## A0A480VQH5 – Pyruvate dehydrogenase E1 component subunit alpha in Sus scrofa

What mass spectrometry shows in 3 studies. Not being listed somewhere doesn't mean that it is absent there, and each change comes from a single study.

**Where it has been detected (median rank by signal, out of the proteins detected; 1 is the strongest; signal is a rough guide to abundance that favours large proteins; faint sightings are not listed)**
oocytes: no. 160 of 1700 (1 study)
pituitary gland: no. 610 of 6400 (1 study)

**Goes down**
360 days vs 60 days of age [backfat of Ningxiang barrow pigs]: 1.4x (n=3)